LSM6 – U6 snRNA-associated Sm-like protein LSm6 in Homo sapiens (entries 1 to 248 of 744)

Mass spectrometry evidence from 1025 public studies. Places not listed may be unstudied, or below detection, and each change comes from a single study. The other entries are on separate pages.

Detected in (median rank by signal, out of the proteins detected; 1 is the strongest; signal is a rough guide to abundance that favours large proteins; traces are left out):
* IMR-90 cells | no. 270 of 7500 (1 study)
* mobilized peripheral blood CD34+ cells | no. 360 of 8300 (1 study)
* leukemic stem/progenitor cells | no. 400 of 7800 (1 study)
* 2-cell embryo | no. 360 of 6100 (1 study)
* iPSC-derived dopaminergic neurons | no. 450 of 8800 (1 study)
* OPM-2 cells | no. 500 of 8100 (1 study)
* LP-1 cells | no. 550 of 8100 (1 study)
* germinal vesicle oocytes | no. 490 of 6000 (1 study)
* chronic lymphocytic leukemia cells | no. 470 of 3800 (3 studies, 430 to 930)
* rectal cancer | no. 520 of 4000 (1 study)
* Merkel cell carcinoma xenograft tumor (Homo sapiens with Mus musculus) | no. 900 of 11000 (1 study)
* stem cell-derived islets | no. 600 of 4700 (1 study)
* A431 cells | no. 720 of 6200 (4 studies, 400 to 860)
* HCC1937 cells | no. 590 of 4100 (1 study)
* SK-MEL-147 cells | no. 840 of 8000 (1 study)
* neural stem cells | no. 860 of 8400 (2 studies, 820 to 900)
* MDA-MB-415 cells | no. 620 of 4000 (1 study)
* medulloblastoma tumor | no. 940 of 8300 (1 study)
* neural progenitor cells | no. 890 of 7300 (3 studies, 540 to 1200)
* trophectoderm-like cells | no. 990 of 8600 (1 study)
* Flp-In T-REx 293 cells | no. 1000 of 8300 (1 study)
* iPSC-derived midbrain progenitor cells | no. 900 of 6700 (1 study)
* Ishikawa cells | no. 930 of 6800 (1 study)
* VL-17A cells | no. 890 of 6100 (1 study)
* melanoma | no. 980 of 7300 (3 studies, 840 to 2600)
* BLM cells | no. 1000 of 7700 (1 study)
* iPSC-derived midbrain dopaminergic neurons | no. 960 of 6800 (2 studies, 300 to 1600)
* A2780 cells | no. 940 of 6100 (4 studies, 780 to 1100)
* Jurkat cells | no. 950 of 6200 (17 studies, middle half 570 to 1300)
* skin tumor | no. 970 of 6500 (1 study)
* lung adenocarcinoma cells | no. 1000 of 7100 (2 studies, 420 to 1600)
* vertebra | no. 920 of 5700 (1 study)
* HEL cells | no. 920 of 5500 (1 study)
* SW1463 cells | no. 1200 of 8600 (1 study)
* ventricular zone | no. 640 of 2600 (1 study)
* brain organoids (Homo sapiens with Oropouche virus) | no. 930 of 5200 (1 study)
* SK-N-BE(2) cells | no. 1000 of 6600 (2 studies, 320 to 1800)
* teratoma | no. 750 of 3400 (1 study)
* low-grade serous ovarian carcinoma cell lines | no. 950 of 5500 (1 study)
* stratum corneum | no. 760 of 3500 (1 study)
* HD-MB03 cells | no. 850 of 4300 (2 studies, 540 to 1200)
* brain endothelial cells | no. 1200 of 8500 (1 study)
* NCI-H1975 cells | no. 1200 of 7900 (1 study)
* microglia | no. 1100 of 7200 (1 study)
* EBC-1 cells | no. 930 of 5000 (2 studies, 760 to 1100)
* aortic endothelial cells | no. 1200 of 8600 (1 study)
* H9 embryonic stem cells | no. 900 of 4600 (1 study)
* lung endothelial cells | no. 1200 of 8500 (1 study)
* medulloblastoma | no. 1200 of 7700 (2 studies, 900 to 1500)
* SK-MEL-2 cells | no. 1100 of 6600 (1 study)
* LPS141 cells | no. 1100 of 6600 (1 study)
* naive T cells | no. 1000 of 5400 (1 study)
* prostate cancer organoids | no. 1200 of 7100 (1 study)
* lymphoma cell lines | no. 1300 of 9100 (1 study)
* 293T cells (Homo sapiens with Severe acute respiratory syndrome coronavirus 2) | no. 1200 of 7600 (1 study)
* neural stem cell spheroids | no. 720 of 2600 (1 study)
* SEM cells | no. 1300 of 8100 (1 study)
* SH-SY5Y cells | no. 1200 of 7500 (13 studies, middle half 930 to 2100)
* 143B cells | no. 950 of 4500 (1 study)
* LS180 cells | no. 1500 of 11000 (1 study)
* cardiac endothelial cells | no. 1300 of 8400 (1 study)
* cortical plate | no. 720 of 2600 (1 study)
* skull | no. 930 of 4200 (2 studies, 600 to 1300)
* kidney endothelial cells | no. 1300 of 8500 (1 study)
* CD4+ T cells | no. 1000 of 5200 (4 studies, 550 to 1700)
* limbal epithelial stem cells | no. 930 of 4100 (1 study)
* liver endothelial cells | no. 1300 of 8400 (1 study)
* SKM-1 cells | no. 1100 of 6000 (1 study)
* HAP1 cells | no. 1200 of 7000 (12 studies, middle half 930 to 2200)
* jejunal enterocytes | no. 1200 of 6200 (1 study)
* pelvis | no. 1100 of 5400 (1 study)
* pluripotent stem cells | no. 1100 of 5600 (1 study)
* exocrine pancreas | no. 1100 of 5800 (2 studies, 960 to 1300)
* differentiated neural progenitor cells | no. 1200 of 5900 (1 study)
* induced regulatory T cells | no. 890 of 3500 (1 study)
* JeKo-1 cells | no. 1100 of 5500 (1 study)
* double-positive cells | no. 1100 of 5800 (1 study)
* NCI-H660 cells | no. 1500 of 9500 (1 study)
* bone marrow leukemic blasts | no. 700 of 2200 (1 study)
* LX-2 cells | no. 1300 of 7300 (2 studies, 1200 to 1400)
* epidermis | no. 780 of 2600 (1 study)
* endothelial colony forming cells | no. 1400 of 8300 (1 study)
* CD4+CCR6+ T cells | no. 1100 of 5000 (1 study)
* MD55A3 cells | no. 1400 of 7700 (1 study)
* hematopoietic stem cells | no. 910 of 3500 (1 study)
* HEK293A cells | no. 1000 of 4400 (1 study)
* diffuse intrinsic pontine glioma cells | no. 800 of 2600 (1 study)
* skin organoid epidermis | no. 1300 of 7100 (1 study)
* LGG275 astrocytoma cells | no. 1200 of 5300 (1 study)
* blood outgrowth endothelial cells | no. 1400 of 8300 (1 study)
* jejunal enteroids | no. 1300 of 6700 (1 study)
* imBMEP-A cells | no. 940 of 3500 (1 study)
* induced neurons | no. 1200 of 5900 (5 studies, 1100 to 2500)
* T cells | no. 980 of 3700 (7 studies, 420 to 1000)
* oocytes | no. 700 of 1900 (1 study)
* telencephalic organoids | no. 1200 of 5900 (1 study)
* naive B cells | no. 940 of 3300 (2 studies, 740 to 1100)
* articular chondrocytes | no. 1400 of 7200 (1 study)
* embryonic stem cells | no. 1400 of 7100 (6 studies, 400 to 3300)
* brainstem organoids | no. 900 of 3000 (1 study)
* T-ALL cells | no. 1400 of 7500 (1 study)
* DU145 cells | no. 1300 of 6200 (2 studies, 1200 to 1400)
* PEER cells | no. 970 of 3400 (1 study)
* Huh7 xenograft tumor (Homo sapiens with Mus musculus) | no. 1100 of 4400 (1 study)
* neurons | no. 1300 of 5800 (1 study)
* SW620 cells | no. 1400 of 6700 (4 studies, 1200 to 1500)
* pancreatic stroma | no. 760 of 2000 (1 study)
* pancreatic duct-like organoids | no. 1200 of 5200 (2 studies, 840 to 1600)
* SNU-C5 cells (Homo sapiens with Escherichia coli) | no. 1600 of 9100 (1 study)
* AML cells | no. 1300 of 6000 (3 studies, 770 to 2000)
* PL-21 cells | no. 1300 of 5700 (1 study)
* SNU-C5 cells | no. 1500 of 8000 (1 study)
* AC16 cells | no. 1400 of 6500 (2 studies, 1200 to 1500)
* jejunal mucosa | no. 1400 of 6400 (1 study)
* iPSC-derived podocytes | no. 1000 of 3400 (1 study)
* BT-474 cells | no. 1300 of 6100 (3 studies, 850 to 2100)
* HT-29 cells | no. 1500 of 7500 (5 studies, 1100 to 4300)
* BT-549 cells | no. 1300 of 5900 (4 studies, 1100 to 1800)
* induced pluripotent stem cells | no. 1500 of 7000 (18 studies, middle half 990 to 2300)
* MV4-11 cells | no. 1400 of 6300 (6 studies, 260 to 2100)
* memory T cells | no. 1300 of 5500 (1 study)
* MFM223 and MDA-MB-231 cells | no. 1500 of 6900 (1 study)
* SK-N-BE(2)-C cells | no. 1200 of 4700 (1 study)
* heart | no. 960 of 3000 (2 studies, 360 to 1600)
* 22Rv1 cells | no. 1300 of 5600 (6 studies, 660 to 1800)
* AGS cells | no. 1300 of 5300 (3 studies, 1300 to 1500)
* SKOV3-IP1 cells | no. 1400 of 6300 (1 study)
* BE(2)-C cells | no. 1300 of 5400 (2 studies, 1100 to 1600)
* iPSC-derived cardiomyocytes | no. 1400 of 6200 (5 studies, 1200 to 2300)
* THP-1 macrophages | no. 1300 of 5200 (8 studies, middle half 1100 to 2200)
* pheochromocytoma cells | no. 1100 of 3600 (1 study)
* EOL-1 cells | no. 1400 of 5900 (1 study)
* ALL-SIL cells | no. 1000 of 3300 (1 study)
* activated CD4+ T cells | no. 1100 of 3400 (1 study)
* P12-ICHIKAWA cells | no. 1100 of 3300 (1 study)
* giant cell tumor of bone cells | no. 1500 of 7000 (1 study)
* Flp-In 293 cells | no. 1600 of 7700 (1 study)
* LOUCY cells | no. 1100 of 3600 (1 study)
* neuroepithelial stem cells | no. 1000 of 3200 (1 study)
* CD3+ T cells | no. 1000 of 3100 (1 study)
* frontal cortex | no. 1400 of 5500 (2 studies, 1000 to 1700)
* HLE-B3 cells | no. 1300 of 4600 (1 study)
* skin fibroblasts | no. 1200 of 4500 (5 studies, 870 to 2300)
* umbilical vein endothelial cells | no. 1400 of 5600 (4 studies, 1100 to 1900)
* SF188 cells | no. 980 of 2800 (1 study)
* MOLM-13 cells | no. 1600 of 7600 (2 studies, 1600 to 1700)
* HEK293 cells | no. 1500 of 6600 (39 studies, middle half 1100 to 2100)
* RD cells | no. 1600 of 7700 (2 studies, 1300 to 2000)
* astrocytes (Homo sapiens with Human immunodeficiency virus 1 with Severe acute respiratory syndrome coronavirus 2) | no. 1400 of 5600 (1 study)
* gastric cancer cell lines | no. 1600 of 7500 (1 study)
* HEK293T cells | no. 1400 of 5500 (40 studies, middle half 1100 to 2000)
* SW480 cells | no. 1500 of 6700 (8 studies, middle half 1200 to 1700)
* CD34+ hematopoietic stem/progenitor cells | no. 1600 of 7000 (1 study)
* breast tumor | no. 1300 of 4600 (5 studies, 750 to 2200)
* T2 cells | no. 1300 of 4700 (1 study)
* osteosarcoma cells | no. 1600 of 7100 (1 study)
* hepatic progenitor cells | no. 1100 of 3400 (1 study)
* prostate cancer cells | no. 1700 of 8400 (2 studies, 1400 to 2100)
* JHOC-5 cells | no. 1600 of 6900 (2 studies, 1200 to 2000)
* umbilical cord blood | no. 890 of 2200 (1 study)
* OCI-AML2 cells | no. 1400 of 5200 (2 studies, 560 to 2200)
* NCI-H292 cells | no. 1500 of 6000 (1 study)
* MDA-MB-231 cells | no. 1300 of 4900 (31 studies, middle half 1100 to 2100)
* THP-1 cells | no. 1400 of 5000 (16 studies, middle half 980 to 1500)
* nasal epithelium ALI culture (Homo sapiens with Severe acute respiratory syndrome coronavirus 2) | no. 1300 of 4300 (1 study)
* HEK293 Flp-In cells | no. 1800 of 8400 (1 study)
* AMO-1 cells | no. 1200 of 3900 (2 studies, 980 to 1400)
* hepatocyte-like cells | no. 1100 of 3300 (1 study)
* SeAx cells | no. 1100 of 3500 (1 study)
* ME-1 cells | no. 1500 of 5800 (1 study)
* HPB-ALL cells | no. 1100 of 3200 (1 study)
* pancreatic cancer cells | no. 1500 of 5900 (2 studies, 970 to 2000)
* ovarian tumor | no. 1700 of 7300 (3 studies, 1400 to 1800)
* lung | no. 1500 of 5800 (5 studies, 1100 to 2000)
* MM.1S cells | no. 1500 of 5600 (8 studies, middle half 1100 to 1700)
* SaOS-2 cells | no. 1400 of 5400 (2 studies, 290 to 2600)
* colon organoids | no. 1100 of 3300 (3 studies, 1000 to 2300)
* CCRF-CEM cells | no. 1200 of 3600 (1 study)
* RPMI-8226 cells | no. 1500 of 6200 (2 studies, 940 to 2200)
* H441 cells | no. 1700 of 7600 (3 studies, 1200 to 2000)
* skeletal muscle organoids | no. 600 of 920 (1 study)
* H1792 cells | no. 1100 of 2900 (1 study)
* differentiated neurons | no. 1100 of 3200 (1 study)
* MCF-7 cells | no. 1500 of 5600 (24 studies, middle half 1100 to 1800)
* Huh7 cells | no. 1700 of 7300 (10 studies, middle half 1400 to 2000)
* Huh7 cells (Homo sapiens with MERS coronavirus) | no. 1600 of 6900 (1 study)
* regulatory T cells | no. 1100 of 3100 (1 study)
* iPSC-derived neurons | no. 1600 of 6600 (5 studies, 1200 to 4500)
* HSB-2 cells | no. 1200 of 3300 (1 study)
* colorectal adenoma | no. 1500 of 5200 (2 studies, 1100 to 1800)
* PC-3 cells | no. 1700 of 6900 (7 studies, 1100 to 3200)
* head and neck squamous cell carcinoma tumor | no. 1900 of 9200 (1 study)
* K562 cells | no. 1600 of 6000 (20 studies, middle half 1200 to 2100)
* choroid plexus organoids | no. 1600 of 6300 (1 study)
* LNCaP-abl cells | no. 880 of 1900 (1 study)
* EA.hy926 cells | no. 1800 of 7900 (2 studies, 1400 to 2200)
* C1R cells | no. 970 of 2200 (1 study)
* SD-1 cells | no. 1500 of 5700 (1 study)
* coronary artery endothelial cells | no. 1400 of 4800 (2 studies, 1400 to 1500)
* vertebra bone marrow | no. 1500 of 5400 (1 study)
* HUVEC | no. 1700 of 6500 (5 studies, 1100 to 4200)
* gingival crevicular fluid (Homo sapiens with microbial community) | no. 1000 of 2500 (1 study)
* SUP-T1 cells | no. 1100 of 2700 (2 studies, 840 to 1300)
* SW48 cells | no. 1200 of 3400 (1 study)
* cholangiocytes | no. 1800 of 7500 (1 study)
* ChiPS4 cells | no. 1300 of 3900 (1 study)
* QBI-293 cells | no. 1700 of 7000 (1 study)
* conventional CD4+ T cells | no. 1100 of 3000 (1 study)
* U1 cells (Homo sapiens with Human immunodeficiency virus 1) | no. 1700 of 6400 (1 study)
* nasal epithelium ALI culture | no. 1400 of 4300 (1 study)
* ovary | no. 1300 of 3600 (2 studies, 850 to 1700)
* HPNE cells | no. 1500 of 4900 (1 study)
* B cells | no. 1100 of 2900 (3 studies, 1100 to 1800)
* iPSC-derived microglia | no. 1500 of 5000 (2 studies, 1300 to 1700)
* HepG2 cells | no. 1700 of 6700 (16 studies, middle half 1300 to 2000)
* MOLT-4 cells | no. 1600 of 5600 (2 studies, 1100 to 2100)
* MCF10A cells | no. 1600 of 5600 (9 studies, middle half 1200 to 2000)
* THP-1 cells (Homo sapiens with Semliki Forest virus) | no. 1500 of 4900 (1 study)
* Purkinje cells | no. 1200 of 3400 (1 study)
* ascending colon | no. 1000 of 2300 (1 study)
* H460 cells | no. 1700 of 6500 (1 study)
* LUHMES cells | no. 1500 of 4700 (2 studies, 1100 to 1800)
* hESC-derived organoids | no. 1800 of 7200 (1 study)
* bone marrow plasma cells | no. 1500 of 4900 (2 studies, 1200 to 1800)
* pelvis bone marrow | no. 1600 of 5500 (1 study)
* SK-OV-3 cells | no. 1400 of 4400 (4 studies, 430 to 2500)
* PNT1A cells | no. 1600 of 5300 (1 study)
* ES-2 cells | no. 1500 of 4800 (1 study)
* H1299 cells | no. 1800 of 7300 (3 studies, 1600 to 2000)
* 293T cells | no. 1600 of 5400 (2 studies, 1200 to 1900)
* KARPAS-45 cells | no. 1300 of 3400 (1 study)
* MOLT-16 cells | no. 1300 of 3400 (1 study)
* HCT116 cells | no. 1600 of 5400 (32 studies, middle half 1400 to 2400)
* pancreatic tumor | no. 2000 of 8200 (2 studies, 1200 to 2700)
* KM12SM cells | no. 1800 of 6700 (1 study)
* kidney organoids | no. 1400 of 3800 (2 studies, 830 to 1900)
* pericytes (Homo sapiens with Severe acute respiratory syndrome coronavirus 2) | no. 1800 of 6500 (1 study)
* cerebral organoids | no. 1700 of 5700 (8 studies, middle half 1400 to 1900)
* HL-60 cells | no. 1600 of 5500 (4 studies, 390 to 3300)
* CD4+ CAR-T cells | no. 1600 of 5100 (1 study)
* iPSC-derived astrocytes (Homo sapiens with JC polyomavirus) | no. 1900 of 7600 (1 study)
* pancreatic islets | no. 1500 of 4700 (3 studies, 860 to 2000)
* HEL92.1.7 cells | no. 1700 of 5800 (1 study)
* transplanted colon organoids | no. 1500 of 4700 (1 study)
* MCF7 and T47D cells | no. 1900 of 7400 (1 study)
* monocyte-derived mature dendritic cells (Homo sapiens with Human alphaherpesvirus 2) | no. 1400 of 3900 (1 study)
* Burkitt lymphoma tumor | no. 1600 of 4900 (1 study)
* epidermis of skin equivalent | no. 1400 of 3700 (1 study)